**Proteome of the cytosolic fraction of human HEK 293F suspension cells (1 to 481 of 2891)**

Human HEK 293F cells grown in suspension were broken open mechanically in an isotonic sucrose buffer. After low-speed clearing, membranes and ER-derived vesicles were pelleted at 10,000 g. The remaining supernatant, taken here as the cytosolic fraction, served as a reference for the membrane preparation used in cryo-electron tomography of ER-bound ribosomes.

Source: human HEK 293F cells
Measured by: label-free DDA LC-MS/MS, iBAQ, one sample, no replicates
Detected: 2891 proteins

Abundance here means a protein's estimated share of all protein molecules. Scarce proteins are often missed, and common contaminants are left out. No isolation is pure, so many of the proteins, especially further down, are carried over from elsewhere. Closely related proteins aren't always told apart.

| gene | amount (%) |
| --- | --- |
| HSPA1B/HSPA1A | 5.6 |
| ACTG1 | 3.5 |
| EEF1A1/EEF1A1P5 | 2.7 |
| ENO1 | 2.6 |
| PPIA | 2.4 |
| HSP90AA1 | 1.9 |
| LDHB | 1.9 |
| TUBA1B/TUBA4A | 1.8 |
| TUBB4B | 1.8 |
| PRDX1 | 1.4 |
| GAPDH | 1.4 |
| PFN1 | 1.2 |
| CKB | 1.1 |
| PTMA | 0.89 |
| EEF1G | 0.88 |
| VIM | 0.88 |
| HSP90AB1 | 0.84 |
| TPI1 | 0.83 |
| RAN | 0.78 |
| TUBB | 0.73 |
| LDHA | 0.65 |
| TXN | 0.63 |
| EEF2 | 0.62 |
| GSTP1 | 0.62 |
| PKM | 0.6 |
| NME2 | 0.59 |
| EIF4A1 | 0.53 |
| CFL1 | 0.52 |
| RPS14 | 0.49 |
| RPL22 | 0.48 |
| MIF | 0.46 |
| HSPA6 | 0.43 |
| NACA | 0.43 |
| UBC | 0.42 |
| HSPA8 | 0.42 |
| UCHL1 | 0.41 |
| ALDOA | 0.41 |
| EIF5A | 0.4 |
| SNU13 | 0.4 |
| ARHGDIA | 0.39 |
| SUMO2/SUMO4/SUMO3 | 0.39 |
| RPS8 | 0.38 |
| SOD1 | 0.37 |
| CCT8 | 0.37 |
| SUB1 | 0.36 |
| PRDX2 | 0.36 |
| RPS9 | 0.35 |
| YWHAE | 0.33 |
| NCL | 0.32 |
| RPS4X/RPS4Y2 | 0.32 |
| ARF1/ARF3 | 0.31 |
| RPLP0/RPLP0P6 | 0.31 |
| PRDX6 | 0.31 |
| GLO1 | 0.31 |
| RPSA | 0.3 |
| PARK7 | 0.29 |
| RPL6 | 0.29 |
| RPS28 | 0.28 |
| RPS3 | 0.28 |
| PGK1 | 0.28 |
| CCT6A | 0.28 |
| RPS7 | 0.28 |
| CCT5 | 0.27 |
| PEBP1 | 0.26 |
| PAICS | 0.25 |
| CCT2 | 0.25 |
| PGAM1/PGAM2 | 0.25 |
| CCT7 | 0.25 |
| RPL7A | 0.24 |
| PCNA | 0.24 |
| RPS27 | 0.24 |
| AHCY | 0.23 |
| RPS15A | 0.23 |
| PLS3 | 0.23 |
| FKBP1A | 0.23 |
| TCP1 | 0.23 |
| SET/SETSIP | 0.23 |
| FKBP4 | 0.23 |
| RPL31 | 0.22 |
| RPS11 | 0.22 |
| RPL4 | 0.22 |
| RPL11 | 0.21 |
| RACK1 | 0.21 |
| PTGES3 | 0.21 |
| RPS6 | 0.21 |
| RPS24 | 0.2 |
| ACLY | 0.2 |
| RPL5 | 0.2 |
| HSP90B1 | 0.2 |
| RPLP2 | 0.2 |
| UBA1 | 0.19 |
| CCT3 | 0.19 |
| TKT | 0.19 |
| CALM3/CALM2/CALM1 | 0.19 |
| PGD | 0.19 |
| RPL27A | 0.19 |
| RPS16 | 0.19 |
| GPI | 0.18 |
| CCT4 | 0.18 |
| RPL28 | 0.18 |
| RPL9 | 0.18 |
| TRIM28 | 0.18 |
| YBX3 | 0.18 |
| RPL7 | 0.18 |
| TAGLN2 | 0.18 |
| RPS12 | 0.17 |
| HNRNPD | 0.17 |
| SSB | 0.17 |
| ABRACL | 0.17 |
| RPS21 | 0.17 |
| RPS18 | 0.17 |
| MDH1 | 0.17 |
| RPL24 | 0.17 |
| RPL23 | 0.17 |
| PHGDH | 0.16 |
| SNRPD1 | 0.16 |
| RPL18 | 0.16 |
| IMPDH2 | 0.16 |
| NASP | 0.16 |
| XRCC6 | 0.16 |
| UBE2N/UBE2NL | 0.16 |
| PCBP2 | 0.16 |
| EEF1B2 | 0.16 |
| RPL21 | 0.15 |
| HSPA4 | 0.15 |
| RUVBL2 | 0.15 |
| NPM1 | 0.15 |
| PSMA7 | 0.15 |
| RANBP1 | 0.15 |
| PA2G4 | 0.15 |
| PPA1 | 0.15 |
| RPL3 | 0.14 |
| APRT | 0.14 |
| NAP1L1 | 0.14 |
| ST13/ST13P5 | 0.14 |
| RPL13A | 0.14 |
| GDI2 | 0.14 |
| HMGCS1 | 0.14 |
| CACYBP | 0.14 |
| FASN | 0.14 |
| RPS2 | 0.14 |
| RPL35A | 0.14 |
| RPL12 | 0.13 |
| HNRNPU | 0.13 |
| RPS13 | 0.13 |
| UBE2D3 | 0.13 |
| RBBP7 | 0.13 |
| PSMA5 | 0.13 |
| RPL14 | 0.13 |
| RPS3A | 0.13 |
| KPNB1 | 0.13 |
| PSMB4 | 0.13 |
| HNRNPK | 0.13 |
| YBX1 | 0.12 |
| ANP32A | 0.12 |
| RPL27 | 0.12 |
| MTHFD1 | 0.12 |
| HNRNPA2B1 | 0.12 |
| RPL8 | 0.12 |
| HNRNPA1/HNRNPA1L2 | 0.12 |
| RPL13 | 0.12 |
| RPS19 | 0.12 |
| STIP1 | 0.11 |
| RPL29 | 0.11 |
| PSMA4 | 0.11 |
| RPL23A | 0.11 |
| CLIC1 | 0.11 |
| EEF1D | 0.11 |
| RAD23B | 0.11 |
| XRCC5 | 0.11 |
| MYH9 | 0.11 |
| RUVBL1 | 0.11 |
| CSE1L | 0.11 |
| RPL15 | 0.11 |
| SRSF2 | 0.1 |
| RPS25 | 0.1 |
| HPRT1 | 0.1 |
| MYL6 | 0.1 |
| UBE2M | 0.1 |
| AHSA1 | 0.1 |
| TUBB2B | 0.099 |
| MARCKS | 0.098 |
| PSMB7 | 0.098 |
| NPEPPS | 0.098 |
| ACTC1/ACTG2/ACTA2 | 0.098 |
| SERBP1 | 0.097 |
| CRABP2 | 0.097 |
| TARS1 | 0.096 |
| KRT8 | 0.095 |
| PSMB6 | 0.095 |
| RPL26/RPL26L1 | 0.095 |
| RPS20 | 0.094 |
| GSTO1 | 0.094 |
| DDT/DDTL | 0.094 |
| RPL10A | 0.094 |
| FKBP3 | 0.094 |
| HINT1 | 0.094 |
| HMGB1 | 0.093 |
| NAP1L4 | 0.093 |
| PSMB3 | 0.093 |
| AKR1B1 | 0.092 |
| PSMA3 | 0.092 |
| EIF1AX/EIF1AY | 0.091 |
| RPL30 | 0.09 |
| STRAP | 0.09 |
| PPP2R1A | 0.089 |
| HNRNPM | 0.089 |
| H2BC26/H2BC21/H2BC3/… | 0.089 |
| PRMT1 | 0.088 |
| ACAT2 | 0.087 |
| TPT1 | 0.087 |
| ETF1 | 0.086 |
| SAE1 | 0.086 |
| SRM | 0.085 |
| PFN2 | 0.085 |
| PSMC5 | 0.085 |
| YWHAZ | 0.085 |
| RPL19 | 0.083 |
| OLA1 | 0.082 |
| ESD | 0.082 |
| PABPC1 | 0.081 |
| NUDT5 | 0.081 |
| DDX39B | 0.081 |
| YWHAQ | 0.08 |
| CMPK1 | 0.08 |
| NUDC | 0.08 |
| PSMA1 | 0.079 |
| CAPZB | 0.079 |
| PSMA6 | 0.078 |
| CAPZA1 | 0.078 |
| KPNA2 | 0.078 |
| TALDO1 | 0.078 |
| IGF2BP1 | 0.077 |
| HDGF | 0.076 |
| PSMD11 | 0.076 |
| MCM3 | 0.075 |
| CLTC | 0.075 |
| YARS1 | 0.075 |
| LCP1 | 0.075 |
| KRT18 | 0.075 |
| RPL10 | 0.073 |
| TMEM109 | 0.072 |
| PNP | 0.071 |
| MTPN | 0.07 |
| EIF2S2 | 0.07 |
| GART | 0.07 |
| RPS5 | 0.069 |
| CTPS1 | 0.069 |
| UBA2 | 0.069 |
| PSMB2 | 0.068 |
| KCTD12 | 0.068 |
| HNRNPH1 | 0.068 |
| CBR1 | 0.067 |
| RAB1A | 0.067 |
| TUBB6 | 0.066 |
| USP5 | 0.066 |
| EIF3F | 0.066 |
| RARS1 | 0.066 |
| NEDD8 | 0.066 |
| TBCB | 0.065 |
| DSTN | 0.065 |
| COX20 | 0.064 |
| HSP90AB4P | 0.064 |
| RAC1/RAC3/RAC2 | 0.064 |
| ANXA5 | 0.064 |
| ATIC | 0.064 |
| PSMD4 | 0.064 |
| PSMC2 | 0.063 |
| CDK1 | 0.063 |
| CAND1 | 0.063 |
| PSMB1 | 0.063 |
| G3BP1 | 0.063 |
| HNRNPAB | 0.063 |
| PTBP1 | 0.061 |
| ELOB | 0.061 |
| EIF3B | 0.061 |
| DHFR | 0.06 |
| PSMC3 | 0.06 |
| EIF3I | 0.06 |
| CALR | 0.06 |
| PSMB5 | 0.06 |
| EIF3K | 0.059 |
| UMPS | 0.059 |
| DYNLRB1 | 0.059 |
| EIF3C/EIF3CL | 0.059 |
| FAU | 0.058 |
| ANP32B | 0.058 |
| ACTR2 | 0.058 |
| PSMD1 | 0.058 |
| CAP1 | 0.057 |
| EIF4G1 | 0.057 |
| BTF3L4 | 0.057 |
| EIF3G | 0.057 |
| MCM7 | 0.057 |
| RAB11B | 0.056 |
| PCMT1 | 0.056 |
| EIF3A | 0.056 |
| PSMD7 | 0.056 |
| DDX3X | 0.055 |
| CDC42 | 0.055 |
| PCBP1 | 0.055 |
| LUC7L2 | 0.054 |
| LTA4H | 0.054 |
| MCM6 | 0.054 |
| ANP32E | 0.053 |
| VCP | 0.053 |
| SAR1A | 0.053 |
| EIF2S3/EIF2S3B | 0.053 |
| MAPRE1 | 0.052 |
| ILF3 | 0.052 |
| CDC37 | 0.052 |
| DARS1 | 0.052 |
| BLVRA | 0.052 |
| ADH5 | 0.052 |
| RPL18A | 0.051 |
| UBE2V1 | 0.051 |
| MCM2 | 0.051 |
| MSN | 0.051 |
| STMN1 | 0.051 |
| SMAP | 0.051 |
| TFG | 0.051 |
| DDB1 | 0.05 |
| LARS1 | 0.05 |
| SYNCRIP | 0.05 |
| NUTF2 | 0.05 |
| RAB7A | 0.05 |
| UBE2K | 0.05 |
| RPA1 | 0.05 |
| YWHAB | 0.049 |
| RPL17 | 0.049 |
| EIF3H | 0.049 |
| NAXE | 0.048 |
| MCM5 | 0.048 |
| FUS | 0.048 |
| GDI1 | 0.047 |
| PSAT1 | 0.047 |
| RBM8A | 0.046 |
| SRSF3 | 0.046 |
| RPS15 | 0.046 |
| SRSF5 | 0.046 |
| MAGOHB | 0.046 |
| ILF2 | 0.046 |
| PSMC1 | 0.045 |
| RHEB | 0.045 |
| PPP2CA/PPP2CB | 0.045 |
| FABP5 | 0.045 |
| DDX5 | 0.045 |
| DNAJA1 | 0.045 |
| CSTB | 0.045 |
| GNPDA1 | 0.045 |
| VCL | 0.044 |
| RTCB | 0.044 |
| MCM4 | 0.044 |
| EIF3L | 0.044 |
| CMSS1 | 0.044 |
| HSPH1 | 0.044 |
| ISOC1 | 0.044 |
| MYL12A/MYL12B/MYL9 | 0.044 |
| EPRS1 | 0.044 |
| SRP14 | 0.043 |
| RPS23 | 0.043 |
| PHPT1 | 0.043 |
| GLRX3 | 0.043 |
| HNRNPC | 0.043 |
| EIF2S1 | 0.042 |
| ABCE1 | 0.042 |
| RAB5C | 0.042 |
| KIF5B | 0.042 |
| PSMC4 | 0.042 |
| PSME3 | 0.042 |
| FSCN1 | 0.041 |
| ADRM1 | 0.041 |
| RAB6B | 0.041 |
| MARS1 | 0.041 |
| ACTR3 | 0.041 |
| APEX1 | 0.041 |
| PPM1G | 0.041 |
| PSMD2 | 0.041 |
| PDCD6IP | 0.041 |
| HMGB2 | 0.04 |
| IARS1 | 0.04 |
| CNN3 | 0.04 |
| PYGL | 0.04 |
| MAT2A | 0.04 |
| PITPNB | 0.04 |
| PSMA2 | 0.04 |
| AK1 | 0.04 |
| ACTN4 | 0.04 |
| HSPA5 | 0.039 |
| PIN4 | 0.039 |
| SARS1 | 0.039 |
| EIF3D | 0.039 |
| HIKESHI | 0.039 |
| BOLA2 | 0.039 |
| IDH1 | 0.039 |
| PGM1 | 0.039 |
| DYNC1H1 | 0.039 |
| EIF4A3 | 0.039 |
| CAPRIN1 | 0.039 |
| PFKP | 0.038 |
| PSMD3 | 0.038 |
| SNRPD3 | 0.038 |
| MAD2L1 | 0.038 |
| SLAIN1 | 0.038 |
| ARF4 | 0.038 |
| ALDH7A1 | 0.038 |
| CIRBP | 0.038 |
| UBE2I | 0.038 |
| AKR7A2 | 0.038 |
| HEBP2 | 0.037 |
| EIF4H | 0.037 |
| ADSS2 | 0.037 |
| TRIP13 | 0.037 |
| RPA2 | 0.036 |
| PSMD14 | 0.036 |
| TMEM245 | 0.036 |
| WDR12 | 0.036 |
| U2AF2 | 0.036 |
| GOT1 | 0.036 |
| PRPS2 | 0.035 |
| HARS1 | 0.035 |
| SKIC8 | 0.035 |
| ARF5 | 0.035 |
| EIF6 | 0.035 |
| POLR2H | 0.035 |
| XPO1 | 0.034 |
| GARS1 | 0.034 |
| NAA10 | 0.034 |
| WDR77 | 0.034 |
| CZIB | 0.034 |
| TXNDC17 | 0.034 |
| CFL2 | 0.034 |
| GMPS | 0.034 |
| SNX2 | 0.034 |
| FHL1 | 0.034 |
| CSDE1 | 0.033 |
| ACYP1 | 0.033 |
| S100A11 | 0.033 |
| HAT1 | 0.033 |
| EIF2B1 | 0.033 |
| WBP2 | 0.033 |
| H1-2 | 0.033 |
| AKR1A1 | 0.033 |
| PRKCSH | 0.033 |
| PPIH | 0.033 |
| EIF5 | 0.033 |
| CUTA | 0.032 |
| CAPNS1 | 0.032 |
| PABPC4 | 0.032 |
| ELOC | 0.032 |
| DHX9 | 0.032 |
| ITPA | 0.032 |
| SNRPA1 | 0.031 |
| AARS1 | 0.031 |
| PPP2R2A | 0.031 |
| PPAT | 0.031 |
| CSNK2A1/CSNK2A3 | 0.031 |
| PSMD13 | 0.031 |
| IPO7 | 0.031 |
| NAMPT | 0.031 |
| KHSRP | 0.031 |
| PUDP | 0.031 |
| SKP1 | 0.031 |
| ACOT7 | 0.03 |
| DCTN2 | 0.03 |
| PDIA4 | 0.03 |
| GGCT | 0.03 |
| ASNS | 0.03 |
| UBE2L3 | 0.03 |
| CLIC4 | 0.03 |
| PDIA6 | 0.03 |
| RHOA | 0.03 |
| ACP1 | 0.03 |
| RRM2 | 0.03 |
| UBQLN1 | 0.03 |
| ADSL | 0.03 |
| EIF5B | 0.029 |
| NSFL1C | 0.029 |
| GLOD4 | 0.029 |
| CLNS1A | 0.029 |
| PPP5C | 0.029 |

Glycolytic enzymes (ENO1, GAPDH, TPI1, LDHA, LDHB, PKM, ALDOA), cytosolic chaperones and cytoskeletal proteins dominate, as expected for soluble material. Ribosomal proteins and translation factors such as EEF1A1 and EEF2 are also prominent, because a 10,000 g supernatant still holds free ribosomes. The high neuronal-type proteins CKB and UCHL1 reflect the known character of HEK 293 cells.